# NCU04281 WD-repeat protein pop3, Neurospora crassa

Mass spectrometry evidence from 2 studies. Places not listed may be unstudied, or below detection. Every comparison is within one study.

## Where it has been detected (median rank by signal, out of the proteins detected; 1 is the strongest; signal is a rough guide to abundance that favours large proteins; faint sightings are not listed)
- cultured cells [#2200 of 3600 (1 study)]
- conidia [#2200 of 3600 (1 study)]
- mycelium [#2400 of 3600 (1 study)]